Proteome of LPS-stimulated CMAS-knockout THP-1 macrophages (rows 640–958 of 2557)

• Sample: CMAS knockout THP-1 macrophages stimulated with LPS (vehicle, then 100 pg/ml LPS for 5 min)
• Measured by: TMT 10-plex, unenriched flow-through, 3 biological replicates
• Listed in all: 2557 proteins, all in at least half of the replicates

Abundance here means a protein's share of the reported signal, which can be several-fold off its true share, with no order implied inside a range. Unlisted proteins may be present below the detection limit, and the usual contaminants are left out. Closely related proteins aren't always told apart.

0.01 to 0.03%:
ACAT2 (Acetyl-CoA acetyltransferase, cytosolic); ACO2 (Aconitate hydratase, mitochondrial); ACSL1 (Long-chain-fatty-acid--CoA ligase 1); ADH5 (Alcohol dehydrogenase class-3); ADSS2 (Adenylosuccinate synthetase isozyme 2); AGPS (Alkyldihydroxyacetonephosphate synthase, peroxisomal); AIFM1 (Apoptosis-inducing factor 1, mitochondrial); AKR1A1 (Aldo-keto reductase family 1 member A1); AKR1B1 (Aldo-keto reductase family 1 member B1); AKR7A2 (Aflatoxin B1 aldehyde reductase member 2); ALDH2 (Aldehyde dehydrogenase, mitochondrial); ALDH9A1 (4-trimethylaminobutyraldehyde dehydrogenase); ANPEP (Aminopeptidase N); AP1G1 (AP-1 complex subunit gamma-1); AP2A1 (AP-2 complex subunit alpha-1); AP2M1 (AP-2 complex subunit mu); AP3B1 (AP-3 complex subunit beta-1).
APEH (Acylamino-acid-releasing enzyme); APMAP (Adipocyte plasma membrane-associated protein); APOBR (Apolipoprotein B receptor); APRT (Adenine phosphoribosyltransferase); ARF4 (ADP-ribosylation factor 4); ARHGAP45 (Rho GTPase-activating protein 45); ARHGEF2 (Rho guanine nucleotide exchange factor 2); ARL8B (ADP-ribosylation factor-like protein 8B); ATP1B3 (Sodium/potassium-transporting ATPase subunit beta-3); ATP6V1C1 (V-type proton ATPase subunit C 1); ATP6V1E1 (V-type proton ATPase subunit E 1); ATP6V1G1 (V-type proton ATPase subunit G 1); ATXN10 (Ataxin-10); B2M (Beta-2-microglobulin); BCLAF1 (Bcl-2-associated transcription factor 1); BLVRB (Flavin reductase (NADPH)); BROX (BRO1 domain-containing protein BROX).
CALU (Calumenin); CAMK2D (Calcium/calmodulin-dependent protein kinase type II subunit delta); CAPNS1 (Calpain small subunit 1); CBX3 (Chromobox protein homolog 3); CBX5 (Chromobox protein homolog 5); CD36 (Platelet glycoprotein 4); CD44 (CD44 antigen); CERS2 (Ceramide synthase 2); CHD2 (Chromodomain-helicase-DNA-binding protein 2); CLIC4 (Chloride intracellular channel protein 4); CLTA (Clathrin light chain A); CNN2 (Calponin-2); CNPY2 (Protein canopy homolog 2); COL6A1 (Collagen alpha-1(VI) chain); COLGALT1 (Procollagen galactosyltransferase 1); COPS2 (COP9 signalosome complex subunit 2); CPNE1 (Copine-1).
CPSF7 (Cleavage and polyadenylation specificity factor subunit 7); CPT2 (Carnitine O-palmitoyltransferase 2, mitochondrial); CSK (Tyrosine-protein kinase CSK); CSRP1 (Cysteine and glycine-rich protein 1); CTBP1 (C-terminal-binding protein 1); CTSB (Cathepsin B); CTSS (Cathepsin S); CTSZ (Cathepsin Z); CYBA (Cytochrome b-245 light chain); CYBB (NADPH oxidase 2); CYBC1 (Cytochrome b-245 chaperone 1); CYC1 (Cytochrome c1, heme protein, mitochondrial); DAP (Death-associated protein 1); DAZAP1 (DAZ-associated protein 1); DBI (Acyl-CoA-binding protein); DCPS (m7GpppX diphosphatase); DDOST (Dolichyl-diphosphooligosaccharide--protein glycosyltransferase 48 kDa subunit).
DDX6 (Probable ATP-dependent RNA helicase DDX6); DKC1 (H/ACA ribonucleoprotein complex subunit DKC1); DLST (Dihydrolipoyllysine-residue succinyltransferase component of 2-oxoglutarate dehydrogenase complex, mitochondrial); DNAJC5 (DnaJ homolog subfamily C member 5); DNAJC7 (DnaJ homolog subfamily C member 7); DNM1L (Dynamin-1-like protein); DNM2 (Dynamin-2); DOCK2 (Dedicator of cytokinesis protein 2); DOCK8 (Dedicator of cytokinesis protein 8); DPP3 (Dipeptidyl peptidase 3); DTYMK (Thymidylate kinase); DUT (Deoxyuridine 5'-triphosphate nucleotidohydrolase, mitochondrial); DYNLL1 (Dynein light chain 1, cytoplasmic); ECH1 (Delta(3,5)-Delta(2,4)-dienoyl-CoA isomerase, mitochondrial); EHD4 (EH domain-containing protein 4); EIF2A (Eukaryotic translation initiation factor 2A); EIF2B1 (Translation initiation factor eIF2B subunit alpha).
EIF3B (Eukaryotic translation initiation factor 3 subunit B); EIF3G (Eukaryotic translation initiation factor 3 subunit G); EIF3I (Eukaryotic translation initiation factor 3 subunit I); EIF3J (Eukaryotic translation initiation factor 3 subunit J); EIF3L (Eukaryotic translation initiation factor 3 subunit L); EIF3M (Eukaryotic translation initiation factor 3 subunit M); EIF4A3 (Eukaryotic initiation factor 4A-III); EIF4G2 (Eukaryotic translation initiation factor 4 gamma 2); EIF5 (Eukaryotic translation initiation factor 5); EIF5B (Eukaryotic translation initiation factor 5B); ELAVL1 (ELAV-like protein 1); ELOC (Elongin-C); ENG (Endoglin); ENSA (Alpha-endosulfine); EPB41L2 (Band 4.1-like protein 2); ERMP1 (Endoplasmic reticulum metallopeptidase 1); ETF1 (Eukaryotic peptide chain release factor subunit 1).
EVL (Ena/VASP-like protein); EWSR1 (RNA-binding protein EWS); FBL (rRNA 2'-O-methyltransferase fibrillarin); FBP1 (Fructose-1,6-bisphosphatase 1); FEN1 (Flap endonuclease 1); FKBP5 (Peptidyl-prolyl cis-trans isomerase FKBP5); FMNL1 (Formin-like protein 1); FUBP3 (Far upstream element-binding protein 3); GALM (Galactose mutarotase); GALNT2 (Polypeptide N-acetylgalactosaminyltransferase 2); GLUL (Glutamine synthetase); GNB2 (Guanine nucleotide-binding protein G(I)/G(S)/G(T) subunit beta-2); GNPDA1 (Glucosamine-6-phosphate deaminase 1); GOT2 (Aspartate aminotransferase, mitochondrial); GPD2 (Glycerol-3-phosphate dehydrogenase, mitochondrial); GRK2 (Beta-adrenergic receptor kinase 1); GRPEL1 (GrpE protein homolog 1, mitochondrial).
GSPT1/GSPT2 (Eukaryotic peptide chain release factor GTP-binding subunit ERF3A); GSS (Glutathione synthetase); GSTM1/GSTM4 (Glutathione S-transferase Mu 1); GSTM3 (Glutathione S-transferase Mu 3); GSTO1 (Glutathione S-transferase omega-1); GTF2I (General transcription factor II-I); H1-0 (Histone H1.0); H2AZ2/H2AZ1 (Histone H2A.V); HARS1 (Histidine--tRNA ligase, cytoplasmic); HEXB (Beta-hexosaminidase subunit beta); HNMT (Histamine N-methyltransferase); HNRNPF (Heterogeneous nuclear ribonucleoprotein F); HNRNPUL1 (Heterogeneous nuclear ribonucleoprotein U-like protein 1); HNRNPUL2 (Heterogeneous nuclear ribonucleoprotein U-like protein 2); HPCAL1/HPCA (Hippocalcin-like protein 1); HPRT1 (Hypoxanthine-guanine phosphoribosyltransferase); HSD17B12 (Very-long-chain 3-oxoacyl-CoA reductase).
IDH3A (Isocitrate dehydrogenase [NAD] subunit alpha, mitochondrial); IFI16 (Gamma-interferon-inducible protein 16); ILK (Scaffold protein ILK); IMPA1 (Inositol monophosphatase 1); IPO5 (Importin-5); IPO7 (Importin-7); IPO9 (Importin-9); ITGB1 (Integrin beta-1); KCNAB2 (Voltage-gated potassium channel subunit beta-2); KTN1 (Kinectin); LGALS3 (Galectin-3); LMAN2 (Vesicular integral-membrane protein VIP36); LMNB2 (Lamin-B2); LYN (Tyrosine-protein kinase Lyn); MAGOH/MAGOHB (Protein mago nashi homolog); MANF (Mesencephalic astrocyte-derived neurotrophic factor); MAP1S (Microtubule-associated protein 1S).
MAP2K2 (Dual specificity mitogen-activated protein kinase kinase 2); MAPK1 (Mitogen-activated protein kinase 1); MAPK14 (Mitogen-activated protein kinase 14); MAPRE1 (Microtubule-associated protein RP/EB family member 1); ME2 (NAD-dependent malic enzyme, mitochondrial); MLEC (Malectin); MTDH (Protein LYRIC); MVP (Major vault protein); MYL6 (Myosin light polypeptide 6); MYO6 (Unconventional myosin-VI); NACA (Nascent polypeptide-associated complex subunit alpha, muscle-specific form); NAMPT (Nicotinamide phosphoribosyltransferase); NANS (N-acetylneuraminate-9-phosphate synthase); NAPA (Alpha-soluble NSF attachment protein); NAXE (NAD(P)H-hydrate epimerase); NCF1/NCF1B/NCF1C (Neutrophil cytosol factor 1); NCF4 (Neutrophil cytosol factor 4).
NIBAN2 (Protein Niban 2); NMT1 (Glycylpeptide N-tetradecanoyltransferase 1); NOMO3/NOMO1/NOMO2 (BOS complex subunit NOMO3); NPEPPS (Puromycin-sensitive aminopeptidase); NRDC (Nardilysin); NT5DC2 (5'-nucleotidase domain-containing protein 2); NUCB2 (Nucleobindin-2); NUDT21 (Cleavage and polyadenylation specificity factor subunit 5); OPA1 (Dynamin-like GTPase OPA1, mitochondrial); OSTF1 (Osteoclast-stimulating factor 1); OTUB1 (Ubiquitin thioesterase OTUB1); PABPN1 (Polyadenylate-binding protein 2); PARVA (Alpha-parvin); PCMT1 (Protein-L-isoaspartate(D-aspartate) O-methyltransferase); PDAP1 (28 kDa heat- and acid-stable phosphoprotein); PDHB (Pyruvate dehydrogenase E1 component subunit beta, mitochondrial); PDLIM7 (PDZ and LIM domain protein 7).
PECAM1 (Platelet endothelial cell adhesion molecule); PFDN1 (Prefoldin subunit 1); PHPT1 (14 kDa phosphohistidine phosphatase); PIP4K2A/PIP4K2B (Phosphatidylinositol 5-phosphate 4-kinase type-2 alpha); PLEKHO2 (Pleckstrin homology domain-containing family O member 2); PLIN2 (Perilipin-2); PLOD1 (Procollagen-lysine,2-oxoglutarate 5-dioxygenase 1); PLPBP (Pyridoxal phosphate homeostasis protein); PMPCB (Mitochondrial-processing peptidase subunit beta); PPA1 (Inorganic pyrophosphatase); PPA2 (Inorganic pyrophosphatase 2, mitochondrial); PPIE (Peptidyl-prolyl cis-trans isomerase E); PPM1G (Protein phosphatase 1G); PPP1R7 (Protein phosphatase 1 regulatory subunit 7); PPP2CA/PPP2CB (Serine/threonine-protein phosphatase 2A catalytic subunit alpha isoform); PPP3CA (Protein phosphatase 3 catalytic subunit alpha); PRDX3 (Thioredoxin-dependent peroxide reductase, mitochondrial).
PRKACA/PRKACB (cAMP-dependent protein kinase catalytic subunit alpha); PRKAR1A (cAMP-dependent protein kinase type I-alpha regulatory subunit); PRMT5 (Protein arginine N-methyltransferase 5); PRPF19 (Pre-mRNA-processing factor 19); PRPF40A (Pre-mRNA-processing factor 40 homolog A); PRPS1 (Ribose-phosphate pyrophosphokinase 1); PSMA5 (Proteasome subunit alpha type-5); PSMB3 (Proteasome subunit beta type-3); PSMB4 (Proteasome subunit beta type-4); PSMB7 (Proteasome subunit beta type-7); PSMB9 (Proteasome subunit beta type-9); PSMC2 (26S proteasome regulatory subunit 7); PSMD13 (26S proteasome non-ATPase regulatory subunit 13); PSMD6 (26S proteasome non-ATPase regulatory subunit 6); PSMD8 (26S proteasome non-ATPase regulatory subunit 8); PSME4 (Proteasome activator complex subunit 4); PSPC1 (Paraspeckle component 1).
PTDSS1 (Phosphatidylserine synthase 1); PTPN7 (Tyrosine-protein phosphatase non-receptor type 7); PYCARD (Apoptosis-associated speck-like protein containing a CARD); QARS1 (Glutamine--tRNA ligase); RAB1A (Ras-related protein Rab-1A); RAB6A/RAB6B (Ras-related protein Rab-6A); RAD23B (UV excision repair protein RAD23 homolog B); RANBP2 (E3 SUMO-protein ligase RanBP2); RAP1GDS1 (Rap1 GTPase-GDP dissociation stimulator 1); RBBP4 (Histone-binding protein RBBP4); RBM25 (RNA-binding protein 25); RBM8A (RNA-binding protein 8A); RCSD1 (CapZ-interacting protein); RECQL (ATP-dependent DNA helicase Q1); RHEB (GTP-binding protein Rheb); RO60 (RNA-binding protein RO60); RPA1 (Replication protein A 70 kDa DNA-binding subunit).
RPL22 (Large ribosomal subunit protein eL22); RPL35 (Large ribosomal subunit protein uL29); RPL36 (Large ribosomal subunit protein eL36); RPS15 (Small ribosomal subunit protein uS19); RPS28 (Small ribosomal subunit protein eS28); RPS6KA1 (Ribosomal protein S6 kinase alpha-1); RRBP1 (Ribosome-binding protein 1); RTCB (RNA-splicing ligase RtcB homolog); RTN1 (Reticulon-1); RTRAF (RNA transcription, translation and transport factor protein); S100A11 (Protein S100-A11); S100A6 (Protein S100-A6); SAE1 (SUMO-activating enzyme subunit 1); SAR1A (Small COPII coat GTPase SAR1A); SARNP (SAP domain-containing ribonucleoprotein); SCARB2 (Lysosome membrane protein 2); SCCPDH (Saccharopine dehydrogenase-like oxidoreductase).
SEC23B (Protein transport protein Sec23B); SEC31A (Protein transport protein Sec31A); SEC63 (Translocation protein SEC63 homolog); SEPTIN2 (Septin-2); SERPINB1 (Leukocyte elastase inhibitor); SF3A1 (Splicing factor 3A subunit 1); SF3B3 (Splicing factor 3B subunit 3); SFN (14-3-3 protein sigma); SFXN1 (Sideroflexin-1); SH3BGRL (Adapter SH3BGRL); SH3GL1 (Endophilin-A2); SH3GLB1 (Endophilin-B1); SLC25A24 (Mitochondrial adenyl nucleotide antiporter SLC25A24); SLC3A2 (Amino acid transporter heavy chain SLC3A2); SLIRP (SRA stem-loop-interacting RNA-binding protein, mitochondrial); SMAP2 (Stromal membrane-associated protein 2); SMARCA5 (SWI/SNF-related matrix-associated actin-dependent regulator of chromatin subfamily A member 5).
SNRPA (U1 small nuclear ribonucleoprotein A); SNRPD3 (Small nuclear ribonucleoprotein Sm D3); SPAG9 (C-Jun-amino-terminal kinase-interacting protein 4); SPECC1 (Cytospin-B); SRP72 (Signal recognition particle subunit SRP72); SRP9 (Signal recognition particle 9 kDa protein); SRRT (Serrate RNA effector molecule homolog); STT3B (Dolichyl-diphosphooligosaccharide--protein glycosyltransferase subunit STT3B); STXBP2 (Syntaxin-binding protein 2); SUCLG1 (Succinate--CoA ligase [ADP/GDP-forming] subunit alpha, mitochondrial); SYK (Tyrosine-protein kinase SYK); TCEA1 (Transcription elongation factor A protein 1); TCOF1 (Treacle protein); TECR (Very-long-chain enoyl-CoA reductase); TFRC (Transferrin receptor protein 1); TMED7 (Transmembrane emp24 domain-containing protein 7); TMED9 (Transmembrane emp24 domain-containing protein 9).
TMPO (Lamina-associated polypeptide 2, isoforms beta/gamma); TMT1B (Thiol S-methyltransferase TMT1B); TNS3 (Tensin-3); TOP2B (DNA topoisomerase 2-beta); TPR (Nucleoprotein TPR); TRAP1 (Heat shock protein 75 kDa, mitochondrial); TRIM25 (E3 ubiquitin/ISG15 ligase TRIM25); TSN (Translin); TTN (Titin); TUBA1B (Tubulin alpha-1B chain); TUBB6 (Tubulin beta-6 chain); TXNL1 (Thioredoxin-like protein 1); TYMP (Thymidine phosphorylase); U2AF1 (Splicing factor U2AF 35 kDa subunit); UBA6 (Ubiquitin-like modifier-activating enzyme 6); UBA7 (Ubiquitin-like modifier-activating enzyme 7); UBE2K (Ubiquitin-conjugating enzyme E2 K).
UBE2M (NEDD8-conjugating enzyme Ubc12); UBE2N/UBE2NL (Ubiquitin-conjugating enzyme E2 N); UBTF (Nucleolar transcription factor 1); UCHL5 (Ubiquitin carboxyl-terminal hydrolase isozyme L5); UMPS (Uridine 5'-monophosphate synthase); UQCRFS1/UQCRFS1P1 (Cytochrome b-c1 complex subunit Rieske, mitochondrial); UQCRQ (Cytochrome b-c1 complex subunit 8); VAMP8 (Vesicle-associated membrane protein 8); VBP1 (Prefoldin subunit 3); VPS29 (Vacuolar protein sorting-associated protein 29); VPS35 (Vacuolar protein sorting-associated protein 35); VTA1 (Vacuolar protein sorting-associated protein VTA1 homolog); YBX1 (Y-box-binding protein 1).